# GLYMA_07G059800 Glyoxylate/succinic semialdehyde reductase 1, Glycine max

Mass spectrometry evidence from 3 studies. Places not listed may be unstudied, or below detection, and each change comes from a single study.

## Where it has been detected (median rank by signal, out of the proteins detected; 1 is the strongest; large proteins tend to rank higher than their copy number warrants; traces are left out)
• leaf | rank 860 of 4000 (2 studies, 520 to 1200)
• leaf (Glycine max with Tetranychus urticae) | rank 500 of 840 (1 study)
• root | rank 3200 of 5500 (1 study)